== GAMT Isoform of A0A9L0TBM9, Guanidinoacetate N-methyltransferase in Equus caballus ==

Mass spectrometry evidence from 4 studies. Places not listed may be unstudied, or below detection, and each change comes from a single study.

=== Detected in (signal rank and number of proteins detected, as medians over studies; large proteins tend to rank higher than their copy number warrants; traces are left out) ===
  left atrium [no. 1400 of 2800 (2 studies, 1200 to 1700)]
  left ventricle [no. 1500 of 2700 (1 study)]
  superficial digital flexor tendon [no. 2200 of 4600 (1 study)]
  common digital extensor tendon [no. 2000 of 3800 (1 study)]
  right atrium [no. 2400 of 3900 (2 studies, 1600 to 3300)]